## Arfgef1 – Brefeldin A-inhibited guanine nucleotide-exchange protein 1 in Mus musculus [G3X9K3]

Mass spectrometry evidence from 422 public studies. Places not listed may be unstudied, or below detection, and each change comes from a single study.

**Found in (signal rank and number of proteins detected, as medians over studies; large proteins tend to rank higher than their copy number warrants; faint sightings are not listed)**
anterior presomitic mesoderm  #130 of 7500 (1 study)
somites  #140 of 7500 (1 study)
posterior presomitic mesoderm  #140 of 7400 (1 study)
primary neurons  #520 of 9200 (1 study)
midbrain  #590 of 5100 (1 study)
ML-1 cells  #810 of 7000 (1 study)
B16-F10 cells  #890 of 7400 (1 study)
B cells  #890 of 6800 (2 studies, 320 to 1500)
B16 cells  #820 of 5600 (1 study)
gastric epithelial cells  #760 of 4400 (1 study)
bone marrow neutrophils  #750 of 4000 (3 studies, 610 to 1800)
MH22a cells  #1000 of 6300 (1 study)
Hoxb8-derived neutrophils  #840 of 3900 (1 study)
Hepa 1-6 cells  #1200 of 7800 (1 study)
lymph node T cells  #1100 of 7000 (1 study)
embryo head  #1200 of 7400 (1 study)
thalamus  #1400 of 8800 (1 study)
proximal colon  #1200 of 5900 (1 study)
distal colon  #1200 of 6000 (1 study)
colon epithelial cells  #1200 of 5800 (4 studies, 530 to 2400)
MIN6 cells  #1200 of 5600 (2 studies, 460 to 1900)
sperm  #1100 of 4600 (2 studies, 1000 to 1100)
activated CD4+ T cells  #1100 of 4600 (2 studies, 700 to 1500)
Th2 cells  #1400 of 7200 (2 studies, 720 to 2000)
ventral tegmental area  #930 of 3200 (1 study)
ileum  #1300 of 6100 (1 study)
mini-oocytes  #1400 of 6000 (1 study)
cortical neurons  #1400 of 6000 (5 studies, 900 to 4000)
pancreatic islets  #1600 of 7200 (4 studies, 1200 to 3300)
colon epithelium (Mus musculus with Citrobacter rodentium)  #1500 of 6300 (1 study)
spleen B cells  #1500 of 5900 (2 studies, 1200 to 1700)
activated B cells  #1700 of 7800 (2 studies, 920 to 2500)
forebrain  #1700 of 7600 (1 study)
cultured hippocampal neurons  #1400 of 4400 (1 study)
cortical neurons (Mus musculus with West Nile virus)  #1500 of 4800 (1 study)
intestinal organoids  #1500 of 4600 (3 studies, 1500 to 3000)
reticulocytes  #1000 of 2000 (1 study)
MutuDC cells  #1900 of 6400 (1 study)
activated splenocytes  #1700 of 5000 (1 study)
spermatogonia  #1800 of 5900 (2 studies)
Ba/F3 cells  #1700 of 5300 (2 studies, 1700 to 1800)
brown adipose tissue  #1700 of 5300 (3 studies, 1700 to 4000)
iKras PDAC cells  #1700 of 5100 (1 study)
colon (Mus musculus with Citrobacter rodentium)  #1700 of 4700 (1 study)
cortex  #2000 of 6700 (1 study)
intestinal epithelial cells  #2100 of 7300 (1 study)
spinal cord macrophages  #2300 of 8400 (1 study)
leukemia stem cells  #1900 of 6100 (2 studies, 1800 to 2000)
spinal cord stem cell cultures  #1700 of 4900 (1 study)
lung neutrophils  #1600 of 4000 (2 studies, 1400 to 1800)
glomeruli  #2500 of 9700 (1 study)
dorsal root ganglion  #2200 of 7600 (2 studies, 2100 to 2300)
LLC cells  #1900 of 5500 (1 study)
neural retina  #2000 of 6200 (2 studies, 1200 to 2800)
AML cells  #1900 of 5600 (1 study)
Th17 cells  #2000 of 6000 (1 study)
hepatocytes  #2100 of 7100 (2 studies, 970 to 3300)
blood progenitor cells  #2300 of 8300 (1 study)
small intestine  #2000 of 6000 (2 studies, 1100 to 2900)
lung adenocarcinoma cells  #1900 of 5500 (1 study)
submandibular gland  #1600 of 3900 (1 study)
full-grown oocytes  #1600 of 3800 (2 studies, 1500 to 1700)
blood myeloid cells  #2100 of 6000 (1 study)
N9 microglia  #2200 of 6300 (1 study)
intestine  #2200 of 6000 (4 studies, 1000 to 3300)
bone marrow-derived macrophages  #2200 of 6300 (5 studies, 1700 to 3900)
bone marrow  #2200 of 6200 (3 studies, 1600 to 3300)
sublingual gland  #1800 of 3900 (1 study)
kidney  #2200 of 5800 (19 studies, middle half 1500 to 2700)
spermatocytes  #2400 of 7000 (1 study)
brain  #2200 of 5800 (32 studies, middle half 1500 to 2700)
prefrontal cortex  #2200 of 5600 (4 studies, 1200 to 2400)
cerebral cortex  #2400 of 6500 (10 studies, middle half 1600 to 3100)
T cells  #2300 of 6100 (3 studies, 2200 to 3000)
1-cell embryo  #1500 of 2500 (1 study)
brainstem  #2100 of 5000 (2 studies, 1800 to 2400)
hippocampal neurons  #2500 of 7300 (2 studies, 1800 to 3300)
glomerulus  #1900 of 4200 (3 studies, 1700 to 3500)
late 1-cell embryo  #2200 of 5200 (2 studies, 2100 to 2200)
Hoxb8 progenitor cells  #2100 of 4800 (1 study)
MII oocytes  #2200 of 5200 (2 studies, 2100 to 2200)
oocytes  #1800 of 3700 (3 studies, 990 to 2400)
pancreatic cancer cells  #2500 of 7100 (1 study)
Paneth cells  #2100 of 4600 (1 study)
alveolar macrophages  #1900 of 4000 (1 study)
Paneth cells (Mus musculus with Salmonella enterica)  #2100 of 4600 (1 study)
podocytes  #2600 of 7400 (1 study)
late 2-cell embryo  #2200 of 5200 (2 studies, 2100 to 2300)
colon  #1900 of 3900 (9 studies, middle half 1800 to 2700)
forearm bone  #2500 of 6400 (1 study)
retina  #2100 of 4500 (9 studies, middle half 1300 to 2200)
intestinal crypts  #1900 of 3800 (2 studies, 1400 to 2400)
pelvis  #2400 of 6100 (1 study)
embryo  #2300 of 5400 (2 studies, 2000 to 2600)
LM3 cells  #2400 of 5800 (1 study)
nucleus accumbens  #2300 of 5400 (1 study)
neocortex  #2300 of 5100 (1 study)
pre-B cells  #1800 of 3100 (1 study)
pericytes  #2300 of 5000 (1 study)
pancreas  #2700 of 7000 (3 studies, 350 to 3000)
cortical GFP-negative cells  #2200 of 4700 (1 study)
femur  #2500 of 6200 (1 study)
CD4+ T cells  #2700 of 7100 (7 studies, 1400 to 4100)
fetal liver HSPCs  #2000 of 3800 (1 study)
left atrium  #2400 of 5300 (2 studies, 2200 to 2500)
γδT17 cells  #2600 of 6100 (1 study)
liver  #2400 of 5400 (53 studies, middle half 1600 to 3200)
hippocampus  #2300 of 4800 (29 studies, middle half 1700 to 2900)
spleen  #2900 of 7500 (9 studies, middle half 2300 to 3600)
NIH-3T3 cells  #2400 of 5300 (4 studies, 2100 to 3600)
spinal cord neural stem cells  #2400 of 5400 (1 study)
olfactory bulb  #2400 of 5200 (2 studies, 1700 to 3100)
lens fiber cells  #1600 of 2400 (1 study)
fibroblasts  #3000 of 7900 (1 study)
stomach  #3000 of 7700 (3 studies, 2900 to 3100)
ovary  #2800 of 6900 (2 studies, 2400 to 3300)
forebrain excitatory neurons  #2300 of 4700 (1 study)
natural killer cells  #2300 of 4600 (2 studies, 2000 to 2600)
E0771 cells  #2600 of 6000 (1 study)
lung fibroblasts  #2900 of 7100 (1 study)
naive CD4+ T cells  #2200 of 4200 (2 studies, 1800 to 2600)
spinal cord  #2500 of 5300 (2 studies, 2100 to 2900)
cortical astrocytes  #2800 of 6500 (1 study)
right atrium  #2600 of 5500 (2 studies)
hepatoma cells  #3200 of 8600 (1 study)
preosteoclasts  #2600 of 5600 (1 study)
cerebellum  #2800 of 6300 (6 studies, 1400 to 4000)
round spermatids  #3000 of 7000 (1 study)
cecum  #2300 of 4200 (1 study)
heart left ventricle  #2500 of 5100 (2 studies, 2100 to 2900)
blood basophils  #2200 of 3700 (1 study)
head  #2800 of 5800 (1 study)
jejunum  #3200 of 7600 (2 studies, 2900 to 3500)
marginal zone B cells  #2600 of 4900 (1 study)
splenic marginal zone B cells  #2600 of 4900 (1 study)
CD8+ T cells  #3000 of 6800 (9 studies, middle half 2200 to 4100)
pancreatic epithelial cells  #2700 of 5400 (1 study)
peritoneal mast cells  #2500 of 4700 (1 study)
lineage-negative bone marrow cells  #2300 of 4000 (1 study)
heart  #2800 of 5900 (6 studies, 1200 to 4000)
pancreatic cancer organoids  #2600 of 5100 (1 study)
cardiomyocytes  #2800 of 5800 (2 studies, 2700 to 2900)
cytotoxic T cells  #3000 of 6700 (4 studies, 3000 to 3200)
quadriceps muscle  #2400 of 4000 (1 study)
mixed forebrain culture  #2200 of 3300 (1 study)
kidney glomerulus  #3500 of 8800 (1 study)
bone marrow pro/pre-B cells  #2500 of 4200 (1 study)
naive CD8+ T cells  #2600 of 4700 (2 studies, 2500 to 2800)
AML12 cells  #2500 of 4100 (3 studies, 2400 to 3800)
hypothalamus  #3100 of 6300 (5 studies, 2200 to 3800)
large intestine  #3300 of 7300 (1 study)
calvaria  #2600 of 4600 (1 study)
lung tumor  #2800 of 5000 (2 studies, 1900 to 3600)
Hoxb8-derived macrophages  #2800 of 5100 (2 studies, 2600 to 3000)
spleen T cells  #2300 of 3300 (1 study)
kidney tubules  #3100 of 6100 (2 studies, 3000 to 3200)
lung  #3200 of 6600 (11 studies, middle half 2300 to 3900)
NSC-34 cells  #3100 of 6300 (1 study)
corpus callosum  #2800 of 5100 (2 studies, 2700 to 3000)
tenocytes  #3100 of 6200 (1 study)
kidney medullary cells  #2600 of 4200 (1 study)
immortalized bone marrow-derived macrophages  #2800 of 5100 (3 studies, 2400 to 4400)
striatum  #3000 of 5700 (7 studies, 590 to 3300)
gastruloids  #2700 of 4400 (1 study)
brain endothelial cells  #3500 of 7200 (1 study)
testis  #3400 of 7200 (5 studies, 690 to 4100)
cortico-hippocampal neurons  #2500 of 3800 (1 study)
hippocampal graft (Homo sapiens with Mus musculus)  #3600 of 7600 (1 study)
right ventricle  #2900 of 4900 (2 studies, 2800 to 3000)
cancer-associated fibroblasts  #3100 of 5500 (1 study)
bone marrow monocytes  #2700 of 4100 (1 study)
peritoneal exudate cells  #2900 of 4700 (1 study)
embryonic fibroblasts  #3500 of 6800 (12 studies, middle half 3200 to 4500)
glomerular endothelial cells  #2700 of 4000 (1 study)
hematopoietic progenitor cells  #3500 of 6600 (1 study)
dentate gyrus  #3000 of 4700 (1 study)
visceral adipose tissue  #4000 of 8700 (1 study)
embryonic stem cells  #3700 of 7200 (6 studies, 3000 to 5000)
macrophages  #3200 of 5500 (2 studies, 2900 to 3500)
microglia  #3400 of 6300 (5 studies, 2800 to 5200)
subcutaneous adipose tissue  #4000 of 8700 (1 study)
mIMCD-3 cells  #3100 of 5100 (2 studies, 2800 to 3400)
liver sinusoidal endothelial cells  #3500 of 6500 (1 study)
thymus  #3900 of 7900 (2 studies, 3300 to 4600)
blastocyst  #3200 of 5100 (2 studies, 2900 to 3400)
bEnd.3 cells  #3300 of 5300 (2 studies, 3100 to 3500)
skeletal muscle  #3700 of 6500 (3 studies, 2600 to 4500)
C2C12 cells  #3600 of 6100 (2 studies, 2300 to 4900)
epididymal white adipose tissue  #3600 of 5900 (2 studies, 2600 to 4500)
IMG microglial cells  #4200 of 7700 (2 studies, 3900 to 4400)
cultured microglia  #4000 of 7000 (1 study)
RAW264.7 cells  #3500 of 5300 (3 studies, 3300 to 4000)
peritoneal macrophages  #4000 of 6800 (1 study)
diaphragm  #3900 of 6100 (1 study)
muscle stem cells  #4100 of 6900 (1 study)
BMA3.1A7 cells  #3700 of 5500 (1 study)
J774A.1 cells  #4000 of 5900 (1 study)
BV-2 cells  #4200 of 6200 (3 studies, 2400 to 4500)
adipose tissue  #4300 of 6500 (1 study)
gonadal adipose tissue  #4400 of 6400 (1 study)
splenic red pulp macrophages  #4400 of 6400 (1 study)
bone marrow inflammatory monocytes  #4500 of 6700 (1 study)
gonadal white adipocytes  #5000 of 7600 (1 study)

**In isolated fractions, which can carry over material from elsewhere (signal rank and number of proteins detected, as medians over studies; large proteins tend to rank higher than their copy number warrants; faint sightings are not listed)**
cerebral cortex, synaptoneurosomes  #620 of 8600 (1 study)
dermal microvascular endothelial cells, extracellular vesicles  #760 of 3300 (1 study)
lung, extracellular vesicles  #850 of 3600 (1 study)
striatum, synaptosomes  #1400 of 7800 (1 study)
cerebral cortex, cytosol  #1700 of 8200 (1 study)
hippocampus, cytosol  #1700 of 7800 (1 study)

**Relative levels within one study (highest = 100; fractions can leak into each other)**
left atrium 100, right atrium 76, right ventricle 37, left ventricle 15
MII oocytes 100, late 1-cell embryo 91, late 2-cell embryo 88, 4-cell embryo 76, down to morula 46
fractions of 4T1 cells: large extracellular vesicles 100, blebbisomes 84, 2800 g pellet 62, small extracellular vesicles 55, down to motile vesicles 44

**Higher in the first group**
120 h vs 0 h — mouse embryonic stem cell-derived gastruloids — 1.6× (n=3)
day 4 neutrophils vs day 0 progenitors, control cells — neutrophils differentiated from mouse Hoxb8 cells for 4 days vs mouse Hoxb8 cell-derived progenitors, before differentiation — 3.6× (n=3)
Foxn1 overexpression vs GFP control, both in normoxia — cultured mouse keratinocytes co-cultured with dermal fibroblasts — 1.7×
ethanol vs untreated, in Bbs4 knockout cells — mouse kidney medullary (KM) cells — 2.4× (n=3)
hepatocyte Atg7 knockout with p62 S351A vs control — cytoplasmic fraction of livers from 3-month-old C57BL/6 mice — 1.9×
postnatal day 5 vs day 2 — oocytes isolated from mouse ovaries — 2.8× (n=6)
Maea conditional knockout vs wild type — sorted blood reticulocytes of mice — 1.3× (n=3)
Ube2h conditional knockout vs wild type — sorted blood reticulocytes of mice — 1.3× (n=3)
Maea conditional knockout (Vav1-Cre) vs wild type — sorted blood reticulocytes of mice — 1.4× (n=2)

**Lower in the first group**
blastocyst vs full-grown oocyte — blastocysts from C57BL/6J female x PWK/PhJ male mice, cultured in vitro from 8-cell embryos vs full-grown oocytes of C57BL/6J female mice — 3× (n=2)
Acly shRNA knockdown vs control — mouse C3H10T1/2 cells — 1.6× (n=3)
wild-type C. rodentium-attached cells (6 dpi) vs uninfected — EpCAM+ colonic epithelial cells sorted from distal colon of C57BL/6 mice — 2.4× (n=3)
CRM12 C. rodentium-attached cells (6 dpi) vs uninfected — EpCAM+ colonic epithelial cells sorted from distal colon of C57BL/6 mice — 2.5× (n=3)
C. rodentium-attached vs non-attached cells, CRM12 infection at 6 dpi — EpCAM+ colonic epithelial cells sorted from distal colon of C57BL/6 mice — 1.5× (n=3)
CYLD-deficient vs wild-type, day 4 of reprogramming — mouse embryonic fibroblasts and early iPSC colonies during reprogramming with Yamanaka factors — 1.7× (n=3)
8 weeks high-fat diet vs 8 weeks regular chow — epididymal visceral white adipose tissue of mice — 11× (n=5)
4 weeks high-fat diet then 4 weeks chow vs 8 weeks regular chow — epididymal visceral white adipose tissue of mice — 9.9× (n=5)
48 h vs 0 h — mouse embryonic stem cell-derived gastruloids — 1.6× (n=3)
LPS (6 h) vs untreated — immortalized mouse macrophages (wild type) — 1.9× (n=3)
unilateral ureteral obstruction vs sham operation — kidney of adult mice — 1.6× (n=5)
postnatal day 15 vs day 10 — oocytes isolated from mouse ovaries — 1.6× (n=6)

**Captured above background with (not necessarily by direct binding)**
anti-Gαo immunoprecipitate (GDP-treated lysate) vs control IgG immunoprecipitate — immunoprecipitates from adult mouse brain lysates — 5.2× (n=3)
TGOLN BioID pull-down vs luciferase BioID control — BioID streptavidin pull-downs from cultured mouse cortical neurons — 2.2× (n=3)

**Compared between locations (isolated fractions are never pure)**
MoVes vs large EVs — extracellular vesicles from mouse 4T1 breast cancer cells — 2.6× lower (n=3)
RFP-positive vs reporter-negative cells — FACS-sorted cells from mouse embryonic stem cell-derived gastruloids — 1.8× higher (n=3)
left atrium vs left ventricle — heart tissue of mice — 6.3× higher (n=3)
right atrium vs right ventricle — heart tissue of mice — 1.8× higher (n=3)

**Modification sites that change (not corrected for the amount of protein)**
S1076 phosphorylation (G3X9K3): HBSS starvation (1 h) vs fed DMEM, in ULK1-re-expressing cells — ULK1/ULK2 double knockout mouse embryonic fibroblasts — 1.7× higher (n=5)
S1076 phosphorylation (G3X9K3): norepinephrine (30 min) vs untreated — isolated pancreatic islets of mice — 1.6× lower (n=3)
S1550 phosphorylation (G3X9K3): JAK2 V617F vs wild-type JAK2, both untreated — mouse Ba/F3 pro-B cells expressing JAK2 — 1.8× higher (n=4)
S1563 phosphorylation (G3X9K3): insulin (100 nM, 10 min) vs no insulin, in control cells — mouse 3T3-L1 adipocytes differentiated in culture — 1.9× lower (n=6)
S1563 phosphorylation (G3X9K3): HBSS starvation (1 h) vs fed DMEM, in ULK1-re-expressing cells — ULK1/ULK2 double knockout mouse embryonic fibroblasts — 1.9× higher (n=5)
S1566 phosphorylation (G3X9K3): insulin (100 nM, 10 min) vs no insulin, in control cells — mouse 3T3-L1 adipocytes differentiated in culture — 1.8× lower (n=6)
S1566 phosphorylation (G3X9K3): insulin (100 nM, 10 min) vs no insulin, in MPQ-treated cells — mouse 3T3-L1 adipocytes differentiated in culture — 1.7× lower (n=4)
S1566 phosphorylation (G3X9K3): chronic insulin vs untreated, both insulin-stimulated — mouse 3T3-L1 adipocytes differentiated in culture — 1.6× lower (n=4)
S1566 phosphorylation (G3X9K3): dexamethasone vs untreated, both unstimulated — mouse 3T3-L1 adipocytes differentiated in culture — 1.5× lower (n=4)
S1566 phosphorylation (G3X9K3): TNF vs untreated, both unstimulated — mouse 3T3-L1 adipocytes differentiated in culture — 2× lower (n=4)
S1566 phosphorylation (G3X9K3): EPO vs untreated, wild-type JAK2 — mouse Ba/F3 pro-B cells expressing JAK2 — 1.9× higher (n=4)
S1566 phosphorylation (G3X9K3): ruxolitinib and EPO vs EPO alone, wild-type JAK2 — mouse Ba/F3 pro-B cells expressing JAK2 — 1.6× lower (n=4)
S1566 phosphorylation (G3X9K3): Fgfr2 lacking exon 18 overexpression vs GFP — mouse NMuMG mammary epithelial cells stably expressing the indicated construct — 1.5× lower (n=4)
S234 phosphorylation (G3X9K3): EPO vs untreated, wild-type JAK2 — mouse Ba/F3 pro-B cells expressing JAK2 — quantified only in WT EPO (n=4)
S243 phosphorylation (G3X9K3): EPO vs untreated, wild-type JAK2 — mouse Ba/F3 pro-B cells expressing JAK2 — quantified only in WT EPO (n=4)
S286 phosphorylation (G3X9K3): 32 °C vs 37 °C, both in 350 mOsm/l medium — quiescent primary lung fibroblasts from mice, grown to confluence in culture — 1.4× higher (n=2)
S394 phosphorylation (G3X9K3): JAK2 V617F vs wild-type JAK2, both untreated — mouse Ba/F3 pro-B cells expressing JAK2 — 1.9× higher (n=4)
S664 phosphorylation (G3X9K3): Fgfr2 lacking exon 18 vs full-length Fgfr2 — mouse NMuMG mammary epithelial cells stably expressing the indicated construct — quantified only in Fgfr2-FL (n=4)
T1078 phosphorylation (G3X9K3): norepinephrine (30 min) vs untreated — isolated pancreatic islets of mice — 1.9× lower (n=3)